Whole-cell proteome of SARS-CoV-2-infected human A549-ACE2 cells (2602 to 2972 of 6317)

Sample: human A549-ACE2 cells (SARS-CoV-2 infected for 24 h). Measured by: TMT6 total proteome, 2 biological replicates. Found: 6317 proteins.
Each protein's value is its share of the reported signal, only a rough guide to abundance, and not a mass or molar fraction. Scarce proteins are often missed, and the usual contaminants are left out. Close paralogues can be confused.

| Gene name | Protein id | Protein | Amount (ppm) |
| --- | --- | --- | --- |
| VANGL1 | Q8TAA9 | Vang-like protein 1 | 90 |
| XPC | Q01831 | DNA repair protein complementing XP-C cells | 90 |
| TRAPPC8 | J3QQJ5 | Trafficking protein particle complex subunit 8 | 90 |
| KTI12 | Q96EK9 | Protein KTI12 homolog | 90 |
| SCAF4 | O95104 | SR-related and CTD-associated factor 4 | 90 |
| QDPR | P09417 | Dihydropteridine reductase | 90 |
| ADD3 | Q9UEY8 | Gamma-adducin | 90 |
| CYB5R1 | Q9UHQ9 | NADH-cytochrome b5 reductase 1 | 90 |
| KIF1C | O43896 | Kinesin-like protein KIF1C | 90 |
| COMMD3-BMI1 | R4GMX3 | COMMD3-BMI1 readthrough | 90 |
| RPS15 | K7EQJ5 | 40S ribosomal protein S15 | 90 |
| PSMF1 | Q5QPM7 | Proteasome inhibitor PI31 subunit | 90 |
| COQ9 | O75208 | Ubiquinone biosynthesis protein COQ9, mitochondrial | 90 |
| MAPKAPK2 | P49137 | MAP kinase-activated protein kinase 2 | 90 |
| A0A096LPI6 | A0A096LPI6 | Utp12 domain-containing protein | 90 |
| NRP1 | E9PEP6 | Neuropilin | 89 |
| NELFB | A0A5H1ZRP4 | Negative elongation factor B | 89 |
| C17orf75 | J9JIC5 | Protein Njmu-R1 | 89 |
| PACS1 | Q6VY07 | Phosphofurin acidic cluster sorting protein 1 | 89 |
| ELOC | E5RHG8 | Elongin-C | 89 |
| INTS3 | Q68E01 | Integrator complex subunit 3 | 89 |
| UBR2 | Q8IWV8 | E3 ubiquitin-protein ligase UBR2 | 89 |
| ATG16L1 | E7EVC7 | Autophagy-related protein 16-1 | 89 |
| NAA16 | Q6N069 | N-alpha-acetyltransferase 16, NatA auxiliary subunit | 89 |
| BUB1B | O60566 | Mitotic checkpoint serine/threonine-protein kinase BUB1 beta | 89 |
| NDUFB10 | O96000 | NADH dehydrogenase [ubiquinone] 1 beta subcomplex subunit 10 | 89 |
| ATP7A | Q04656 | Copper-transporting ATPase 1 | 89 |
| TMA7 | Q9Y2S6 | Translation machinery-associated protein 7 | 89 |
| GPAA1 | O43292 | GPI-anchor transamidase component GPAA1 | 89 |
| SRPK2 | P78362 | SRSF protein kinase 2 | 89 |
| CAVIN2 | O95810 | Caveolae-associated protein 2 | 89 |
| SNTB2 | Q13425 | Beta-2-syntrophin | 89 |
| ANAPC5 | F5H0F9 | Anaphase-promoting complex subunit 5 | 89 |
| ASAH1 | A0A1B0GTM3 | Ceramidase | 89 |
| MRPL10 | Q7Z7H8 | Large ribosomal subunit protein uL10m | 89 |
| LSM12 | Q3MHD2 | Protein LSM12 | 88 |
| RPL38 | P63173 | Large ribosomal subunit protein eL38 | 88 |
| CFAP298 | P57076 | Cilia- and flagella-associated protein 298 | 88 |
| SARG | Q9BW04 | Specifically androgen-regulated gene protein | 88 |
| FGD6 | F8VY01 | FYVE, RhoGEF and PH domain-containing protein 6 | 88 |
| SPAG5 | Q96R06 | Sperm-associated antigen 5 | 88 |
| EEF2K | O00418 | Eukaryotic elongation factor 2 kinase | 88 |
| VKORC1 | Q9BQB6 | Vitamin K epoxide reductase complex subunit 1 | 88 |
| SMARCB1 | A0A0G2JRV3 | SWI/SNF-related matrix-associated actin-dependent regulator of chromatin subfamily B member 1 | 88 |
| HS1BP3 | Q53T59 | HCLS1-binding protein 3 | 88 |
| BRAP | J3KNN7 | BRCA1-associated protein | 88 |
| EIF2D | P41214 | Eukaryotic translation initiation factor 2D | 88 |
| NSA2 | O95478 | Ribosome biogenesis protein NSA2 homolog | 88 |
| DCTN4 | Q9UJW0 | Dynactin subunit 4 | 88 |
| RB1CC1 | Q8TDY2 | RB1-inducible coiled-coil protein 1 | 88 |
| ATXN10 | Q9UBB4 | Ataxin-10 | 88 |
| STK38 | Q15208 | Serine/threonine-protein kinase 38 | 88 |
| SNX17 | Q15036 | Sorting nexin-17 | 88 |
| PRKAR1A | P10644 | cAMP-dependent protein kinase type I-alpha regulatory subunit | 87 |
| AP2S1 | M0QYZ2 | AP complex subunit sigma | 87 |
| MYO6 | A0A1Y0BRN3 | Unconventional myosin-6 | 87 |
| ARHGAP21 | Q5T5U3 | Rho GTPase-activating protein 21 | 87 |
| HTT | P42858 | Huntingtin | 87 |
| ALDH6A1 | Q02252 | Methylmalonate-semialdehyde/malonate-semialdehyde dehydrogenase [acylating], mitochondrial | 87 |
| SH3GLB1 | A0A087WW40 | Endophilin-B1 | 87 |
| XRCC1 | F5H8D7 | DNA repair protein XRCC1 | 87 |
| FAT1 | A0A087WVP1 | Protocadherin Fat 1 | 87 |
| SLC27A4 | Q6P1M0 | Long-chain fatty acid transport protein 4 | 87 |
| SRP9 | P49458 | Signal recognition particle 9 kDa protein | 87 |
| ANKRD17 | H0YM23 | Ankyrin repeat domain-containing protein 17 | 87 |
| LYPLA1 | A0A087X1K9 | Acyl-protein thioesterase 1 | 87 |
| MRPL49 | Q13405 | Large ribosomal subunit protein mL49 | 87 |
| CYB5R3 | P00387 | NADH-cytochrome b5 reductase 3 | 87 |
| NUP58 | H7BYF2 | Nucleoporin p58/p45 | 87 |
| SKIC8 | Q9GZS3 | Superkiller complex protein 8 | 87 |
| GTF3C3 | Q9Y5Q9 | General transcription factor 3C polypeptide 3 | 87 |
| SLC29A1 | Q99808 | Equilibrative nucleoside transporter 1 | 87 |
| SHC1 | P29353 | SHC-transforming protein 1 | 87 |
| RHOA | P61586 | Transforming protein RhoA | 87 |
| TMA16 | H0Y9X1 | Translation machinery-associated protein 16 | 87 |
| WDR46 | O15213 | WD repeat-containing protein 46 | 87 |
| DPY19L1 | A0A1B0GW05 | Probable C-mannosyltransferase DPY19L1 | 86 |
| USP3 | H0YMI4 | Ubiquitin carboxyl-terminal hydrolase | 86 |
| ZC3H8 | A0A0C4DGZ1 | Zinc finger CCCH domain-containing protein 8 | 86 |
| PHAX | Q9H814 | Phosphorylated adapter RNA export protein | 86 |
| L3HYPDH | Q96EM0 | Trans-3-hydroxy-L-proline dehydratase | 86 |
| MTERF3 | Q96E29 | Transcription termination factor 3, mitochondrial | 86 |
| RAB11FIP5 | A0A1B0GTL5 | Rab11 family-interacting protein 5 | 86 |
| IL18 | Q14116 | Interleukin-18 | 86 |
| A0A1W2PRB8 | A0A1W2PRB8 | Cofactor required for Sp1 transcriptional activation subunit 6 | 86 |
| XRCC4 | Q13426 | DNA repair protein XRCC4 | 86 |
| MAN2A1 | Q16706 | Alpha-mannosidase 2 | 86 |
| RLIG1 | Q8N999 | RNA ligase 1 | 86 |
| NCOR1 | J3KS51 | Nuclear receptor corepressor 1 | 86 |
| OCLN | A0A0G2JMZ8 | Occludin | 86 |
| CEP55 | Q53EZ4 | Centrosomal protein of 55 kDa | 86 |
| SLC26A2 | P50443 | Sulfate transporter | 86 |
| PRKAA1 | Q13131 | 5'-AMP-activated protein kinase catalytic subunit alpha-1 | 86 |
| NOL9 | Q5SY16 | Polynucleotide 5'-hydroxyl-kinase NOL9 | 86 |
| DDX55 | F5H5U2 | RNA helicase | 86 |
| AAK1 | A0A096LP25 | AP2-associated protein kinase 1 | 86 |
| SCAF1 | Q9H7N4 | Splicing factor, arginine/serine-rich 19 | 86 |
| SNX9 | Q9Y5X1 | Sorting nexin-9 | 86 |
| NAA35 | Q5VZE5 | N-alpha-acetyltransferase 35, NatC auxiliary subunit | 86 |
| SHOC2 | Q9UQ13 | Leucine-rich repeat protein SHOC-2 | 85 |
| FANCD2 | A0A6Q8PFY3 | Fanconi anemia group D2 protein | 85 |
| SPR | P35270 | Sepiapterin reductase | 85 |
| MOB1B | Q7L9L4 | MOB kinase activator 1B | 85 |
| CA2 | P00918 | Carbonic anhydrase 2 | 85 |
| CREB1 | P16220 | Cyclic AMP-responsive element-binding protein 1 | 85 |
| CTSA | P10619 | Lysosomal protective protein | 85 |
| CDK9 | P50750 | Cyclin-dependent kinase 9 | 85 |
| FADS2 | O95864 | Acyl-CoA 6-desaturase | 85 |
| GNAI2 | P04899 | Guanine nucleotide-binding protein G(i) subunit alpha-2 | 85 |
| C15orf38-AP3S2 | A0A0A6YYH1 | Arpin | 85 |
| DNMBP | Q6XZF7 | Dynamin-binding protein | 85 |
| HERC2 | O95714 | E3 ubiquitin-protein ligase HERC2 | 85 |
| PYM1 | Q9BRP8 | Partner of Y14 and mago | 85 |
| GATB | D6REA0 | Glutamyl-tRNA(Gln) amidotransferase subunit B, mitochondrial | 85 |
| TUBB | P07437 | Tubulin beta chain | 85 |
| ILKAP | Q9H0C8 | Integrin-linked kinase-associated serine/threonine phosphatase 2C | 85 |
| NNMT | P40261 | Nicotinamide N-methyltransferase | 84 |
| DERA | Q9Y315 | Deoxyribose-phosphate aldolase | 84 |
| VPS16 | Q9H269 | Vacuolar protein sorting-associated protein 16 homolog | 84 |
| DNAJB14 | Q8TBM8 | DnaJ homolog subfamily B member 14 | 84 |
| ETHE1 | O95571 | Persulfide dioxygenase ETHE1, mitochondrial | 84 |
| PLD1 | Q13393 | Phospholipase D1 | 84 |
| THNSL1 | Q8IYQ7 | Threonine synthase-like 1 | 84 |
| MAP4K4 | O95819 | Mitogen-activated protein kinase kinase kinase kinase 4 | 84 |
| PPP2R5D | E9PFR3 | Serine/threonine-protein phosphatase 2A 56 kDa regulatory subunit | 84 |
| RSRC2 | Q7L4I2 | Arginine/serine-rich coiled-coil protein 2 | 84 |
| MYCBP2 | A0A499FJI4 | RCR-type E3 ubiquitin transferase | 84 |
| ZFP91 | Q96JP5 | E3 ubiquitin-protein ligase ZFP91 | 84 |
| C2CD5 | Q86YS7 | C2 domain-containing protein 5 | 84 |
| SLC33A1 | O00400 | Acetyl-coenzyme A transporter 1 | 84 |
| MRPL58 | J3KS15 | Peptidyl-tRNA hydrolase ICT1, mitochondrial | 84 |
| CWC15 | Q9P013 | Spliceosome-associated protein CWC15 homolog | 84 |
| VCAN | P13611 | Versican core protein | 84 |
| FASTKD2 | Q9NYY8 | FAST kinase domain-containing protein 2, mitochondrial | 84 |
| A0A0B4J2E5 | A0A0B4J2E5 | Uncharacterized protein | 83 |
| ARPP19 | H3BMD8 | cAMP-regulated phosphoprotein 19 | 83 |
| ATAD2 | Q6PL18 | ATPase family AAA domain-containing protein 2 | 83 |
| CHD2 | O14647 | Chromodomain-helicase-DNA-binding protein 2 | 83 |
| CD46 | P15529 | Membrane cofactor protein | 83 |
| PPIL2 | Q13356 | RING-type E3 ubiquitin-protein ligase PPIL2 | 83 |
| EVI5 | A0A1B0GUF4 | Ecotropic viral integration site 5 protein homolog | 83 |
| CPSF3 | Q9UKF6 | Cleavage and polyadenylation specificity factor subunit 3 | 83 |
| CNOT9 | Q92600 | CCR4-NOT transcription complex subunit 9 | 83 |
| GMPR2 | A0A087WWM4 | GMP reductase | 83 |
| SMARCD1 | Q96GM5 | SWI/SNF-related matrix-associated actin-dependent regulator of chromatin subfamily D member 1 | 83 |
| TMX2 | Q9Y320 | Thioredoxin-related transmembrane protein 2 | 83 |
| SLU7 | O95391 | Pre-mRNA-splicing factor SLU7 | 83 |
| MRM3 | Q9HC36 | rRNA methyltransferase 3, mitochondrial | 83 |
| OGFR | Q9NZT2 | Opioid growth factor receptor | 83 |
| RAD21 | O60216 | Double-strand-break repair protein rad21 homolog | 83 |
| IFT81 | Q8WYA0 | Intraflagellar transport protein 81 homolog | 83 |
| ARIH2 | O95376 | E3 ubiquitin-protein ligase ARIH2 | 83 |
| TOPBP1 | A0A2R8YD63 | DNA topoisomerase 2-binding protein 1 | 83 |
| CDIPT | O14735 | CDP-diacylglycerol--inositol 3-phosphatidyltransferase | 83 |
| CNPY3 | Q9BT09 | Protein canopy homolog 3 | 83 |
| GLS | O94925 | Glutaminase kidney isoform, mitochondrial | 83 |
| WDR62 | O43379 | WD repeat-containing protein 62 | 83 |
| NIP7 | Q9Y221 | 60S ribosome subunit biogenesis protein NIP7 homolog | 83 |
| L2HGDH | Q9H9P8 | L-2-hydroxyglutarate dehydrogenase, mitochondrial | 83 |
| DSN1 | Q9H410 | Kinetochore-associated protein DSN1 homolog | 83 |
| RAB11B | Q15907 | Ras-related protein Rab-11B | 83 |
| SPG7 | A0A2R8Y4Y7 | Paraplegin | 83 |
| RASA1 | E9PGC0 | Ras GTPase-activating protein 1 | 82 |
| EIF2B2 | P49770 | Translation initiation factor eIF2B subunit beta | 82 |
| TMCO1 | Q9UM00 | Calcium load-activated calcium channel | 82 |
| AAMP | C9JEH3 | Angio-associated migratory cell protein | 82 |
| CHD1 | O14646 | Chromodomain-helicase-DNA-binding protein 1 | 82 |
| KSR1 | Q8IVT5 | Kinase suppressor of Ras 1 | 82 |
| CD151 | K4DIA7 | Tetraspanin | 82 |
| SLC25A1 | P53007 | Tricarboxylate transport protein, mitochondrial | 82 |
| ERCC3 | A0A2R8Y6W8 | DNA excision repair protein ERCC-3 | 82 |
| SFSWAP | Q12872 | Splicing factor, suppressor of white-apricot homolog | 82 |
| IRGQ | Q8WZA9 | Immunity-related GTPase family Q protein | 82 |
| DBR1 | Q9UK59 | Lariat debranching enzyme | 82 |
| CERS2 | Q96G23 | Ceramide synthase 2 | 82 |
| RALGAPB | Q86X10 | Ral GTPase-activating protein subunit beta | 82 |
| CLASRP | Q8N2M8 | CLK4-associating serine/arginine rich protein | 82 |
| DNAH17 | Q9UFH2 | Dynein axonemal heavy chain 17 | 82 |
| GPX8 | Q8TED1 | Probable glutathione peroxidase 8 | 82 |
| CSNK1A1 | A0A5F9W493 | Casein kinase 1, alpha 1, isoform CRA_d | 82 |
| DIABLO | Q9NR28 | Diablo IAP-binding mitochondrial protein | 82 |
| CAMSAP1 | Q5T5Y3 | Calmodulin-regulated spectrin-associated protein 1 | 82 |
| MAP2K4 | P45985 | Dual specificity mitogen-activated protein kinase kinase 4 | 82 |
| MICU1 | Q9BPX6 | Calcium uptake protein 1, mitochondrial | 82 |
| PRDX5 | P30044 | Peroxiredoxin-5, mitochondrial | 82 |
| ANO10 | Q9NW15 | Anoctamin-10 | 82 |
| PREB | B5MC98 | Prolactin regulatory element-binding protein | 81 |
| STX4 | Q12846 | Syntaxin-4 | 81 |
| PTMA | B8ZZQ6 | Prothymosin alpha | 81 |
| MRPL28 | A2IDC6 | 39S ribosomal protein L28, mitochondrial | 81 |
| STAT6 | A0A1W2PNW1 | Signal transducer and activator of transcription | 81 |
| WBP2 | A6NG10 | WW domain-binding protein 2 | 81 |
| CTDP1 | Q9Y5B0 | RNA polymerase II subunit A C-terminal domain phosphatase | 81 |
| GALM | Q96C23 | Galactose mutarotase | 81 |
| NCSTN | Q92542 | Nicastrin | 81 |
| TRAPPC12 | Q8WVT3 | Trafficking protein particle complex subunit 12 | 81 |
| BCL9L | A0A087WZX0 | B-cell CLL/lymphoma 9-like protein | 81 |
| DCK | D6RFG8 | Deoxycytidine kinase | 81 |
| JAG1 | P78504 | Protein jagged-1 | 81 |
| TENT4B | A0A7N4YH79 | Terminal nucleotidyltransferase 4B | 81 |
| KIN | O60870 | DNA/RNA-binding protein KIN17 | 81 |
| NSD3 | Q9BZ95 | Histone-lysine N-methyltransferase NSD3 | 81 |
| ABHD12 | Q8N2K0 | Lysophosphatidylserine lipase ABHD12 | 81 |
| RNF14 | Q9UBS8 | E3 ubiquitin-protein ligase RNF14 | 81 |
| PDCD5 | O14737 | Programmed cell death protein 5 | 81 |
| TP53RK | Q96S44 | EKC/KEOPS complex subunit TP53RK | 81 |
| DIMT1 | A0A494C0G7 | rRNA adenine N(6)-methyltransferase | 81 |
| GATAD2B | A0A0U1RRM1 | Transcriptional repressor p66-beta | 81 |
| LRP1 | Q07954 | Prolow-density lipoprotein receptor-related protein 1 | 81 |
| SNRPF | P62306 | Small nuclear ribonucleoprotein F | 81 |
| NLE1 | Q9NVX2 | Notchless protein homolog 1 | 81 |
| SAMD4B | M0QZ22 | Protein Smaug homolog 2 | 81 |
| COG5 | Q9UP83 | Conserved oligomeric Golgi complex subunit 5 | 81 |
| ZC3H7A | Q8IWR0 | Zinc finger CCCH domain-containing protein 7A | 81 |
| CRYBG3 | Q68DQ2 | Very large A-kinase anchor protein | 81 |
| HSPA13 | P48723 | Heat shock 70 kDa protein 13 | 81 |
| FAR1 | Q8WVX9 | Fatty acyl-CoA reductase 1 | 81 |
| ABCB6 | Q9NP58 | ATP-binding cassette sub-family B member 6 | 81 |
| CD9 | A0A087WU13 | Tetraspanin | 80 |
| CAPZA1 | P52907 | F-actin-capping protein subunit alpha-1 | 80 |
| DCUN1D1 | C9JVE2 | DCN1-like protein | 80 |
| RNF113A | O15541 | E3 ubiquitin-protein ligase RNF113A | 80 |
| NSUN4 | Q96CB9 | 5-cytosine rRNA methyltransferase NSUN4 | 80 |
| HECTD3 | Q5T447 | E3 ubiquitin-protein ligase HECTD3 | 80 |
| SUZ12 | J3QQW9 | Polycomb protein SUZ12 | 80 |
| GABPA | Q06546 | GA-binding protein alpha chain | 80 |
| USP11 | G5E9A6 | Ubiquitin carboxyl-terminal hydrolase | 80 |
| RUSF1 | H3BSM7 | RUS family member 1 | 80 |
| PEDS1-UBE2V1 | I3L0A0 | HCG2044781 | 80 |
| H3BMM5 | H3BMM5 | Vacuolar protein sorting-associated protein 33A | 80 |
| PRIM2 | A0A5F9ZHU7 | DNA primase large subunit | 80 |
| RAI1 | A0A1W2PQJ7 | Retinoic acid-induced protein 1 | 79 |
| PLK1 | P53350 | Serine/threonine-protein kinase PLK1 | 79 |
| POFUT1 | Q9H488 | GDP-fucose protein O-fucosyltransferase 1 | 79 |
| RETREG3 | Q86VR2 | Reticulophagy regulator 3 | 79 |
| KIF1B | A0A087WWA3 | Kinesin-like protein KIF1B | 79 |
| TP53BP2 | Q13625 | Apoptosis-stimulating of p53 protein 2 | 79 |
| CACTIN | Q8WUQ7 | Splicing factor Cactin | 79 |
| OXSR1 | O95747 | Serine/threonine-protein kinase OSR1 | 79 |
| PUDP | Q08623 | Pseudouridine-5'-phosphatase | 79 |
| NOL7 | Q9UMY1 | U3 small nucleolar RNA-associated protein NOL7 | 79 |
| ARSL | A0A5F9ZHX8 | Arylsulfatase L | 79 |
| CTCF | A0A2R8Y595 | Transcriptional repressor CTCF | 79 |
| SDE2 | Q6IQ49 | Splicing regulator SDE2 | 79 |
| NME2 | P22392 | Nucleoside diphosphate kinase B | 79 |
| CACNA2D1 | P54289 | Voltage-dependent calcium channel subunit alpha-2/delta-1 | 79 |
| IKBKG | A0A087X1B1 | NF-kappa-B essential modulator | 79 |
| ECI1 | P42126 | Enoyl-CoA delta isomerase 1, mitochondrial | 79 |
| BRI3BP | A0A5F9ZHY7 | BRI3-binding protein | 79 |
| MKRN2 | A0A7I2V5D2 | Probable E3 ubiquitin-protein ligase makorin-2 | 79 |
| STRN4 | Q9NRL3 | Striatin-4 | 79 |
| WDR74 | Q6RFH5 | WD repeat-containing protein 74 | 79 |
| FDFT1 | P37268 | Squalene synthase | 79 |
| HSPA12A | O43301 | Heat shock 70 kDa protein 12A | 79 |
| STEEP1 | Q9H5V9 | STING ER exit protein | 79 |
| PPP4C | P60510 | Serine/threonine-protein phosphatase 4 catalytic subunit | 79 |
| C19orf47 | Q8N9M1 | Uncharacterized protein C19orf47 | 79 |
| FKBP8 | Q14318 | Peptidyl-prolyl cis-trans isomerase FKBP8 | 79 |
| CNOT10 | Q9H9A5 | CCR4-NOT transcription complex subunit 10 | 78 |
| OS9 | Q13438 | Protein OS-9 | 78 |
| RANBP3 | B7Z7F3 | Ran-binding protein 3 | 78 |
| TTI1 | O43156 | TELO2-interacting protein 1 homolog | 78 |
| PSMD7 | P51665 | 26S proteasome non-ATPase regulatory subunit 7 | 78 |
| WFS1 | O76024 | Wolframin | 78 |
| SIRT1 | Q96EB6 | NAD-dependent protein deacetylase sirtuin-1 | 78 |
| MFF | Q9GZY8 | Mitochondrial fission factor | 78 |
| ZC3HC1 | C9J0I9 | Nuclear-interacting partner of ALK | 78 |
| UBFD1 | H3BRL3 | Ubiquitin domain-containing protein UBFD1 | 78 |
| VTI1A | Q96AJ9 | Vesicle transport through interaction with t-SNAREs homolog 1A | 78 |
| XIAP | P98170 | E3 ubiquitin-protein ligase XIAP | 78 |
| PLD3 | Q8IV08 | 5'-3' exonuclease PLD3 | 78 |
| PLEKHA5 | Q9HAU0 | Pleckstrin homology domain-containing family A member 5 | 78 |
| MAFK | O60675 | Transcription factor MafK | 78 |
| MT-CYB | P00156 | Cytochrome b | 78 |
| PCBP2 | F8VRH0 | Poly(rC)-binding protein 2 | 78 |
| NIT1 | Q86X76 | Deaminated glutathione amidase | 78 |
| GSPT2 | Q8IYD1 | Eukaryotic peptide chain release factor GTP-binding subunit ERF3B | 78 |
| MRPL18 | Q9H0U6 | Large ribosomal subunit protein uL18m | 78 |
| ASL | P04424 | Argininosuccinate lyase | 78 |
| FRYL | O94915 | Protein furry homolog-like | 78 |
| NOC4L | Q9BVI4 | Nucleolar complex protein 4 homolog | 78 |
| LDAH | B5MDU6 | Lipid droplet-associated hydrolase | 78 |
| RALB | P11234 | Ras-related protein Ral-B | 77 |
| PON3 | Q15166 | Serum paraoxonase/lactonase 3 | 77 |
| RNF214 | Q8ND24 | RING finger protein 214 | 77 |
| NFS1 | Q9Y697 | Cysteine desulfurase | 77 |
| ATP2C1 | B4E2Q0 | Calcium-transporting ATPase | 77 |
| RIOX2 | Q8IUF8 | Ribosomal oxygenase 2 | 77 |
| FHL2 | Q14192 | Four and a half LIM domains protein 2 | 77 |
| FBXO22 | Q8NEZ5 | F-box only protein 22 | 77 |
| TMED3 | Q9Y3Q3 | Transmembrane emp24 domain-containing protein 3 | 77 |
| TBCD | J3KR97 | Tubulin-specific chaperone D | 77 |
| STX18 | D6RF48 | Syntaxin-18 | 77 |
| S100A10 | P60903 | Protein S100-A10 | 77 |
| MMAB | Q96EY8 | Corrinoid adenosyltransferase MMAB | 77 |
| RBM33 | H0Y3K4 | RNA-binding protein 33 | 77 |
| PATL1 | Q86TB9 | Protein PAT1 homolog 1 | 77 |
| CANT1 | Q8WVQ1 | Soluble calcium-activated nucleotidase 1 | 77 |
| PCDH9 | B7ZM79 | PCDH9 protein | 77 |
| PIK3C3 | A8MYT4 | Phosphatidylinositol 3-kinase catalytic subunit type 3 | 77 |
| APTX | A0A5K1VW64 | Aprataxin | 77 |
| EMC4 | Q5J8M3 | ER membrane protein complex subunit 4 | 76 |
| GIT2 | Q14161 | ARF GTPase-activating protein GIT2 | 76 |
| PARVA | E9PS97 | Alpha-parvin | 76 |
| SEC24A | O95486 | Protein transport protein Sec24A | 76 |
| MICALL1 | Q8N3F8 | MICAL-like protein 1 | 76 |
| SH3GLB2 | B7ZC38 | Endophilin-B2 | 76 |
| NSMCE4A | Q9NXX6 | Non-structural maintenance of chromosomes element 4 homolog A | 76 |
| ACAA1 | P09110 | 3-ketoacyl-CoA thiolase, peroxisomal | 76 |
| VMA21 | Q3ZAQ7 | Vacuolar ATPase assembly integral membrane protein VMA21 | 76 |
| PITHD1 | Q9GZP4 | PITH domain-containing protein 1 | 76 |
| MCTS1 | Q9ULC4 | Malignant T-cell-amplified sequence 1 | 76 |
| ZDHHC5 | Q9C0B5 | Palmitoyltransferase ZDHHC5 | 76 |
| ARHGAP17 | Q68EM7 | Rho GTPase-activating protein 17 | 76 |
| RABGAP1L | Q5R372 | Rab GTPase-activating protein 1-like | 76 |
| MRPL23 | A6NJD9 | 39S ribosomal protein L23, mitochondrial | 76 |
| RPS17 | A0A075B716 | 40S ribosomal protein S17 | 76 |
| RPP38 | P78345 | Ribonuclease P protein subunit p38 | 76 |
| ERCC5 | P28715 | DNA excision repair protein ERCC-5 | 76 |
| CBFB | Q13951 | Core-binding factor subunit beta | 76 |
| LMAN2 | Q12907 | Vesicular integral-membrane protein VIP36 | 76 |
| VTI1B | Q9UEU0 | Vesicle transport through interaction with t-SNAREs homolog 1B | 76 |
| DCAF13 | A0A087WT20 | DDB1- and CUL4-associated factor 13 | 76 |
| AP3M1 | Q9Y2T2 | AP-3 complex subunit mu-1 | 76 |
| ADPRS | Q9NX46 | ADP-ribosylhydrolase ARH3 | 76 |
| CAPZA2 | P47755 | F-actin-capping protein subunit alpha-2 | 75 |
| SEC24B | O95487 | Protein transport protein Sec24B | 75 |
| ATP5F1E | P56381 | ATP synthase F(1) complex subunit epsilon, mitochondrial | 75 |
| PPP2R5E | Q16537 | Serine/threonine-protein phosphatase 2A 56 kDa regulatory subunit epsilon isoform | 75 |
| SLMAP | A0A590UJK3 | Sarcolemmal membrane-associated protein | 75 |
| ZC2HC1A | Q96GY0 | Zinc finger C2HC domain-containing protein 1A | 75 |
| MFAP1 | P55081 | Microfibrillar-associated protein 1 | 75 |
| TMEM205 | K7ELQ9 | Transmembrane protein 205 | 75 |
| DNPH1 | O43598 | 5-hydroxymethyl-dUMP N-hydrolase | 75 |
| ACTR10 | Q9NZ32 | Actin-related protein 10 | 75 |
| FAU | P62861 | Ubiquitin-like FUBI-ribosomal protein eS30 fusion protein | 75 |
| CDS2 | O95674 | Phosphatidate cytidylyltransferase 2 | 75 |
| ATP6V0A1 | Q93050 | V-type proton ATPase 116 kDa subunit a 1 | 75 |
| OGFOD1 | A0A0A0MTR2 | Prolyl 3-hydroxylase OGFOD1 | 75 |
| BRD8 | H7C127 | Bromodomain-containing protein 8 | 75 |
| PFKFB2 | O60825 | 6-phosphofructo-2-kinase/fructose-2,6-bisphosphatase 2 | 75 |
| GINS1 | Q14691 | DNA replication complex GINS protein PSF1 | 75 |
| CRYZL1 | O95825 | Quinone oxidoreductase-like protein 1 | 75 |
| FNDC3A | Q9Y2H6 | Fibronectin type-III domain-containing protein 3A | 75 |
| MTX1 | Q13505 | Metaxin-1 | 75 |
| MRPS12 | O15235 | Small ribosomal subunit protein uS12m | 74 |
| KIAA0319L | E7EN73 | Dyslexia-associated protein KIAA0319-like protein | 74 |
| HMGN1 | A6NL93 | Non-histone chromosomal protein HMG-14 | 74 |
| NACA | A0A7I2V2K5 | Nascent polypeptide-associated complex subunit alpha | 74 |
| PCID2 | Q5JVF3 | PCI domain-containing protein 2 | 74 |
| RPS19BP1 | Q86WX3 | Active regulator of SIRT1 | 74 |
| DENND1A | Q8TEH3 | DENN domain-containing protein 1A | 74 |
| RFC3 | P40938 | Replication factor C subunit 3 | 74 |
| RB1 | A0A3B3IS71 | Retinoblastoma-associated protein | 74 |
| TMSB4X | P62328 | Thymosin beta-4 | 74 |
| SPTLC1 | O15269 | Serine palmitoyltransferase 1 | 74 |
| PHF6 | Q8IWS0 | PHD finger protein 6 | 74 |
| CRKL | P46109 | Crk-like protein | 74 |
| STK4 | Q13043 | Serine/threonine-protein kinase 4 | 74 |
| NUDCD3 | Q8IVD9 | NudC domain-containing protein 3 | 74 |
| LSR | M0QZL9 | Lipolysis-stimulated lipoprotein receptor | 74 |
| UNC13D | Q70J99 | Protein unc-13 homolog D | 74 |
| IVD | A0A0A0MT83 | Butyryl-CoA dehydrogenase | 74 |
| PAK1 | Q13153 | Serine/threonine-protein kinase PAK 1 | 73 |
| ADGRE5 | P48960 | Adhesion G protein-coupled receptor E5 | 73 |
| STAMBP | O95630 | STAM-binding protein | 73 |
| PPL | K7EKI8 | Periplakin | 73 |
| TMEM106B | Q9NUM4 | Transmembrane protein 106B | 73 |
| TPD52L1 | E9PNK6 | Tumor protein D53 | 73 |
| DHX33 | Q9H6R0 | ATP-dependent RNA helicase DHX33 | 73 |
| TBC1D10B | Q4KMP7 | TBC1 domain family member 10B | 73 |